**Synaptonemal complex protein 3 (syp-3) in Caenorhabditis elegans**

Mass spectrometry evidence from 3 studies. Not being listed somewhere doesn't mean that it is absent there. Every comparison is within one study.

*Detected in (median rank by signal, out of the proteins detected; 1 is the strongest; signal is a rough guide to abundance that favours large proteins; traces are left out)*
* gonad  rank 1300 of 2500 (1 study)
* young adult  rank 2800 of 5400 (1 study)

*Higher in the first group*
* whole adult Caenorhabditis elegans worms fed E. coli HT115 | tif-1A RNAi vs control RNAi at adult day 12 | quantified only in tif-1A day 12 (n=5)

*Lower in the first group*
* whole adult Caenorhabditis elegans worms fed E. coli HT115 | adult day 12 vs adult day 2, both control RNAi | quantified only in control day 2 (n=5)

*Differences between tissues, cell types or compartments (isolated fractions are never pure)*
* Caenorhabditis elegans | gonad vs intestine, tissue pooled from five worms | quantified only in gonad, 5 worms (n=4)